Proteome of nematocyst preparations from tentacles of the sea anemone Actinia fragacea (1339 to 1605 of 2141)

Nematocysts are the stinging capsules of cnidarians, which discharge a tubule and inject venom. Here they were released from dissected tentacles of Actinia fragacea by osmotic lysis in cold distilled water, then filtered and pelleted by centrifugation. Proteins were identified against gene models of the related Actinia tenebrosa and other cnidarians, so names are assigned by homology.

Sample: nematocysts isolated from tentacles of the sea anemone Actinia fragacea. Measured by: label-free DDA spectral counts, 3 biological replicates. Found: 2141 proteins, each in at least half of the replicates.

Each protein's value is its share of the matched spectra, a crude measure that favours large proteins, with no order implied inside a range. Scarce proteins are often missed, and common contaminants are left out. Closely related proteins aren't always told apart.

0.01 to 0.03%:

| symbol | name |
| --- | --- |
| LOC116286482 | Large ribosomal subunit protein eL34 |
| LOC116286600 | Uncharacterized protein LOC116286600 |
| LOC116286612 | Acid ceramidase |
| LOC116286877 | Structural maintenance of chromosomes protein |
| LOC116286928 | Paired amphipathic helix protein Sin3b |
| LOC116287078 | DNA damage-binding protein 1-like |
| LOC116287196 | gamma-glutamylcyclotransferase |
| LOC116287306 | Vacuolar protein sorting-associated protein 28 homolog |
| LOC116287572 | Ubiquinone biosynthesis monooxygenase COQ6, mitochondrial-like |
| LOC116287643 | Probable caffeoyl-CoA O-methyltransferase 1 |
| LOC116287682 | Translocation protein SEC63 homolog |
| LOC116287683 | Tyrosine--tRNA ligase |
| LOC116287703 | Deleted in malignant brain tumors 1 protein-like isoform X1 |
| LOC116288071 | AP complex subunit sigma |
| LOC116288076 | Regulator of G-protein signaling 22-like |
| LOC116288081 | Eukaryotic translation initiation factor 3 subunit K |
| LOC116288106 | Clustered mitochondria protein homolog |
| LOC116288210 | uridine/cytidine kinase |
| LOC116288256 | Enoyl-CoA hydratase domain-containing protein 3, mitochondrial |
| LOC116288405 | peptidylprolyl isomerase |
| LOC116288450 | Glyoxalase 3-like |
| LOC116288602 | Uncharacterized protein LOC116288602 |
| LOC116288694 | Carboxylic ester hydrolase |
| LOC116288820 | Uncharacterized protein LOC116288820 |
| LOC116288841 | RNA-binding protein FUS-like isoform X1 |
| LOC116288847 | L-dopachrome isomerase |
| LOC116288996 | Beta-parvin-like |
| LOC116289059 | Formimidoyltransferase-cyclodeaminase |
| LOC116289196 | U6 snRNA-associated Sm-like protein LSm2 |
| LOC116289445 | Serine-threonine kinase receptor-associated protein |
| LOC116289446 | mitogen-activated protein kinase |
| LOC116289460 | Mucin-5AC-like |
| LOC116289499 | NACHT and WD repeat domain-containing protein 2-like |
| LOC116289525 | NADH dehydrogenase [ubiquinone] 1 beta subcomplex subunit 10 |
| LOC116289775 | Enhancer of mRNA-decapping protein 4-like isoform X1 |
| LOC116289825 | 15-hydroxyprostaglandin dehydrogenase |
| LOC116289937 | Cystatin-B-like |
| LOC116290248 | Uncharacterized protein LOC116290248 |
| LOC116290376 | Uncharacterized methyltransferase-like C25B8.10 isoform X1 |
| LOC116290611 | PAN2-PAN3 deadenylation complex subunit PAN3 |
| LOC116290831 | Phospholipase A2 |
| LOC116290932 | Uncharacterized protein LOC116290932 |
| LOC116290934 | Protein FAM151A-like |
| LOC116290948 | cystathionine gamma-lyase |
| LOC116291041 | Cholesterol 24-hydroxylase |
| LOC116291098 | Transmembrane emp24 domain-containing protein 10-like |
| LOC116291333 | Nuclear migration protein nudC |
| LOC116291411 | Uncharacterized protein LOC116291411 |
| LOC116291457 | Enoyl-CoA delta isomerase 1, mitochondrial |
| LOC116291840 | E3 ubiquitin-protein ligase rnf213-alpha-like |
| LOC116291899 | NADH dehydrogenase [ubiquinone] 1 beta subcomplex subunit 7 |
| LOC116292050 | Kinesin light chain |
| LOC116292054 | Cathepsin L1-like |
| LOC116292141 | Serrate RNA effector molecule homolog isoform X1 |
| LOC116292262 | 5'-3' exoribonuclease 2-like isoform X1 |
| LOC116292299 | Stromal cell-derived factor 2-like |
| LOC116292365 | Transmembrane 9 superfamily member |
| LOC116292475 | Vesicle-associated membrane protein-associated protein B-like |
| LOC116292520 | Phytanoyl-CoA dioxygenase domain-containing protein 1-like |
| LOC116292684 | Uncharacterized protein LOC116292684 |
| LOC116292879 | NACHT domain- and WD repeat-containing protein 1-like |
| LOC116293416 | Protein-L-isoaspartate O-methyltransferase |
| LOC116293586 | Fibrinogen C domain-containing protein 1-like |
| LOC116293699 | Uncharacterized protein LOC116293699 |
| LOC116293752 | Ran GTPase-activating protein 1-like |
| LOC116293763 | Nucleolysin TIAR-like isoform X1 |
| LOC116293809 | Uncharacterized protein LOC116293809 |
| LOC116293852 | 2-oxoglutarate-dependent dioxygenase htyE-like |
| LOC116293919 | Myb-like protein X |
| LOC116293997 | Heme-binding protein 1 |
| LOC116294103 | Calcium-binding protein 39-like |
| LOC116294117 | Uncharacterized protein LOC116294117 |
| LOC116294149 | Small nuclear ribonucleoprotein E |
| LOC116294264 | Uncharacterized protein LOC116294264 |
| LOC116294365 | Glycine N-methyltransferase |
| LOC116294560 | Uncharacterized protein LOC116294560 |
| LOC116294613 | monoamine oxidase |
| LOC116294821 | DNA-binding protein RFX2-like isoform X1 |
| LOC116294861 | Phosphatidylinositol transfer protein alpha isoform-like |
| LOC116294884 | Sec1 family domain-containing protein 1-like |
| LOC116294965 | Alkylglycerone-phosphate synthase |
| LOC116295039 | 26S proteasome non-ATPase regulatory subunit 12-like |
| LOC116295042 | Cytohesin-1-like |
| LOC116295166 | Synaptic vesicle membrane protein VAT-1 homolog |
| LOC116295203 | Transient receptor potential cation channel subfamily A member 1-like |
| LOC116295319 | signal recognition particle receptor subunit alpha-like isoform X1 |
| LOC116295592 | Synaptosomal-associated protein |
| LOC116295699 | Ectin-like |
| LOC116295775 | Anoctamin |
| LOC116295853 | Glutamine amidotransferase-like class 1 domain-containing protein 1 |
| LOC116295963 | Calsequestrin |
| LOC116296055 | Uncharacterized protein LOC116296055 |
| LOC116296150 | Guanylate cyclase |
| LOC116296177 | Uncharacterized protein C05D11.1-like |
| LOC116296252 | Rho GTPase-activating protein 26-like |
| LOC116296259 | Transporter |
| LOC116296265 | Aminopeptidase |
| LOC116296299 | Uncharacterized protein LOC116296299 |
| LOC116296369 | Vegetative incompatibility protein HET-E-1-like |
| LOC116296428 | Beta-galactosidase |
| LOC116296508 | Pollen-specific leucine-rich repeat extensin-like protein 3 |
| LOC116296511 | Uncharacterized protein LOC116296511 |
| LOC116296565 | Uncharacterized protein LOC116296565 |
| LOC116296603 | Beta-1-syntrophin-like |
| LOC116296620 | NADH dehydrogenase [ubiquinone] flavoprotein 2, mitochondrial-like |
| LOC116296667 | Cytochrome P450 3A1-like |
| LOC116296685 | E3 ubiquitin-protein ligase parkin |
| LOC116296749 | Isovaleryl-CoA dehydrogenase, mitochondrial |
| LOC116296751 | Caldesmon-like isoform X1 |
| LOC116296827 | Cytosol aminopeptidase |
| LOC116296897 | Dynein light chain roadblock |
| LOC116296915 | Rab GTPase-activating protein 1-like isoform X1 |
| LOC116296950 | 26S proteasome non-ATPase regulatory subunit 8 |
| LOC116296960 | Aldose 1-epimerase |
| LOC116297181 | Rabankyrin-5-like |
| LOC116297229 | Metabotropic glutamate receptor 8-like |
| LOC116297302 | ADP-ribosylation factor 6 |
| LOC116297521 | Multidrug resistance-associated protein 4-like |
| LOC116297533 | Caspase-8 |
| LOC116297536 | Uncharacterized protein LOC116297536 |
| LOC116297541 | Uncharacterized protein LOC116297541 |
| LOC116297582 | LEM domain-containing protein 2 |
| LOC116297618 | receptor protein-tyrosine kinase |
| LOC116297682 | Uncharacterized protein LOC116297682 |
| LOC116297846 | Protein disulfide-isomerase TMX3-like |
| LOC116297886 | Uncharacterized protein LOC116297886 |
| LOC116297925 | Large ribosomal subunit protein uL18 |
| LOC116298081 | Uncharacterized protein LOC116298081 |
| LOC116298124 | Short-chain collagen C4-like |
| LOC116298165 | ATP synthase F1 subunit epsilon |
| LOC116298195 | Rab GDP dissociation inhibitor |
| LOC116298313 | Progranulin-like |
| LOC116298362 | Acyl-CoA-binding protein-like |
| LOC116298391 | V-type proton ATPase subunit C |
| LOC116298444 | Alpha-soluble NSF attachment protein-like |
| LOC116298460 | Uncharacterized protein LOC116298460 isoform X1 |
| LOC116298665 | Zinc metalloproteinase-disintegrin-like atrase-A |
| LOC116298670 | 26S proteasome non-ATPase regulatory subunit 4 |
| LOC116298736 | Cytochrome P450 3A24-like |
| LOC116298754 | Tauropine dehydrogenase-like |
| LOC116299138 | ATP-dependent Clp protease proteolytic subunit |
| LOC116299189 | Uncharacterized protein LOC116299189 |
| LOC116299197 | Uncharacterized protein LOC116299197 |
| LOC116299209 | unconventional myosin-X-like |
| LOC116299384 | Alpha-mannosidase |
| LOC116299477 | Uncharacterized protein LOC116299477 |
| LOC116299562 | Uncharacterized protein LOC116299562 |
| LOC116299574 | Collagen alpha-1(I) chain-like isoform X1 |
| LOC116299589 | Serine/threonine-protein kinase 25-like isoform X1 |
| LOC116299721 | Polypyrimidine tract-binding protein 2-like |
| LOC116299747 | Hydroxysteroid dehydrogenase-like protein 2 |
| LOC116299813 | Prolactin-releasing peptide receptor-like |
| LOC116299838 | Vesicular integral-membrane protein VIP36-like |
| LOC116299877 | glutamyl aminopeptidase |
| LOC116299921 | Alpha-galactosidase |
| LOC116300080 | Cytoplasmic dynein 1 intermediate chain 2-like |
| LOC116300109 | Glutathione synthetase |
| LOC116300219 | transcription activator BRG1-like |
| LOC116300300 | long-chain-fatty-acid--CoA ligase |
| LOC116300304 | Profilin |
| LOC116300389 | Charged multivesicular body protein 4b-like |
| LOC116300424 | Nuclear factor NF-kappa-B p105 subunit-like |
| LOC116300535 | Sodium/calcium exchanger 1-like |
| LOC116300572 | Serine/threonine protein phosphatase 2A regulatory subunit |
| LOC116300604 | Glycine cleavage system H protein |
| LOC116300627 | E3 ubiquitin-protein ligase rnf213-alpha-like |
| LOC116300885 | Na(+)/H(+) exchange regulatory cofactor NHE-RF1-like |
| LOC116300890 | 1,4-alpha-glucan-branching enzyme-like isoform X1 |
| LOC116301125 | Radial spoke head protein 9 homolog |
| LOC116301139 | Methyltransferase-like protein 27 |
| LOC116301229 | Rho GTPase-activating protein 24-like isoform X1 |
| LOC116301266 | Tripartite motif-containing protein 3-like |
| LOC116301404 | Urocanate hydratase |
| LOC116301416 | ADP-ribosylation factor-like protein 8B-A |
| LOC116301428 | RNA helicase |
| LOC116301489 | Sodium-dependent multivitamin transporter-like |
| LOC116301625 | Leukotriene A(4) hydrolase |
| LOC116301688 | Plasminogen activator inhibitor 1 RNA-binding protein-like isoform X1 |
| LOC116301762 | Uncharacterized protein LOC116301762 |
| LOC116301913 | Anoctamin |
| LOC116301915 | Anoctamin |
| LOC116302212 | Protein CASC4-like isoform X1 |
| LOC116302379 | (S)-3-amino-2-methylpropionate transaminase |
| LOC116302490 | Uncharacterized protein LOC116302490 isoform X2 |
| LOC116302521 | non-specific serine/threonine protein kinase |
| LOC116302529 | Nuclear pore complex protein Nup153 |
| LOC116302632 | Centrosomal protein of 290 kDa-like |
| LOC116302664 | Tyrosine-protein kinase |
| LOC116302679 | Serine/arginine-rich splicing factor 7-like |
| LOC116302690 | Ras-related C3 botulinum toxin substrate 1-like |
| LOC116302692 | Ubiquitin carboxyl-terminal hydrolase 7-like |
| LOC116302724 | L-2-hydroxyglutarate dehydrogenase, mitochondrial |
| LOC116302903 | RNA-binding protein with multiple splicing 2-like isoform X1 |
| LOC116303025 | Anoctamin |
| LOC116303034 | Hemicentin-1-like |
| LOC116303040 | Uncharacterized protein LOC116303040 |
| LOC116303071 | Early endosome antigen 1-like |
| LOC116303154 | PAT complex subunit CCDC47 |
| LOC116303166 | Spermine synthase-like |
| LOC116303412 | Mitochondrial Rho GTPase |
| LOC116303450 | ADP-ribosylation factor-like protein 3 |
| LOC116303476 | Rho guanine nucleotide exchange factor 7-like isoform X1 |
| LOC116303691 | Metalloendopeptidase |
| LOC116303700 | Retinoschisin-like |
| LOC116303745 | Syntenin-1-like |
| LOC116303760 | Uncharacterized protein LOC116303760 |
| LOC116303790 | Uncharacterized protein LOC116303790 |
| LOC116303944 | Mitochondrial import inner membrane translocase subunit |
| LOC116303950 | Homogentisate 1,2-dioxygenase |
| LOC116303960 | Uncharacterized protein LOC116303960 |
| LOC116304018 | RNA helicase |
| LOC116304086 | Temperature-induced lipocalin-1-like |
| LOC116304095 | Universal stress protein A-like protein |
| LOC116304210 | Glycine amidinotransferase |
| LOC116304249 | ornithine carbamoyltransferase |
| LOC116304311 | Phospholipid-transporting ATPase |
| LOC116304315 | 3-hydroxyacyl-CoA dehydrogenase type-2 |
| LOC116304332 | ATP-dependent (S)-NAD(P)H-hydrate dehydratase |
| LOC116304537 | Adrenodoxin-like |
| LOC116304706 | guanylate cyclase |
| LOC116304721 | Peptidase M20 domain-containing protein 2 |
| LOC116305330 | Bifunctional lysine-specific demethylase and histidyl-hydroxylase |
| LOC116305412 | Dimethylglycine dehydrogenase, mitochondrial-like |
| LOC116305458 | Protein MON2 homolog |
| LOC116305530 | Acidic mammalian chitinase-like |
| LOC116305572 | Xylulose kinase |
| LOC116305734 | Paxillin-like isoform X1 |
| LOC116305737 | Squamous cell carcinoma antigen recognized by T-cells 3-like |
| LOC116305747 | Aflatoxin B1 aldehyde reductase member 2-like |
| LOC116305776 | Malignant T-cell-amplified sequence 1-like |
| LOC116305931 | Sm protein F |
| LOC116306015 | Uncharacterized protein LOC116306015 |
| LOC116306030 | Uncharacterized protein LOC116306030 |
| LOC116306067 | Kelch-like protein 12 |
| LOC116306075 | Kelch domain-containing protein 8A-like isoform X1 |
| LOC116306115 | Nuclear cap-binding protein subunit 1 |
| LOC116306255 | von Willebrand factor A domain-containing protein 5A-like |
| LOC116306337 | Alanine--glyoxylate aminotransferase 2, mitochondrial |
| LOC116306407 | Uncharacterized protein LOC116306407 |
| LOC116306705 | small monomeric GTPase |
| LOC116306811 | Uncharacterized protein LOC116306811 |
| LOC116306814 | Prosaposin-like |
| LOC116306892 | D-glutamate cyclase, mitochondrial-like |
| LOC116306920 | Protein kinase C and casein kinase substrate in neurons protein 2-like |
| LOC116307006 | 4-hydroxy-2-oxoglutarate aldolase, mitochondrial |
| LOC116307026 | WD40 repeat-containing protein SMU1 |
| LOC116307050 | Disheveled-associated activator of morphogenesis 2-like |
| LOC116307112 | Myotrophin-like |
| LOC116307162 | Uncharacterized protein LOC116307162 |
| LOC116307342 | Phosphatidylinositol 3-kinase regulatory subunit alpha-like |
| LOC116307369 | MICOS complex subunit MIC60 |
| LOC116307419 | phosphatidylinositol-3,5-bisphosphate 3-phosphatase |
| LOC116307455 | Signal recognition particle subunit SRP68 |
| LOC116307512 | Uncharacterized protein LOC116307512 |
| LOC116307619 | Plasma membrane calcium-transporting ATPase 3-like |
| LOC116307714 | RNA-binding protein Musashi homolog 2-like |
| LOC116308009 | Choline transporter-like protein |
| LOC116308013 | Uncharacterized protein LOC116308013 |
| LOC116308222 | Signal peptidase complex catalytic subunit SEC11 |
| LOC116308478 | Chymotrypsin-like elastase family member 2A |
| LOC116308624 | Crk-like protein isoform X1 |
| LOC116308625 | Adapter molecule crk-like |
| LOC116308708 | Uncharacterized protein LOC116308708 |
| LOC116308751 | Uncharacterized protein LOC116308751 |
| LOC116308865 | Glutamic acid-rich protein-like |
| LOC116308967 | Uncharacterized protein LOC116308967 |
| LOC116309041 | Glutamate carboxypeptidase 2-like |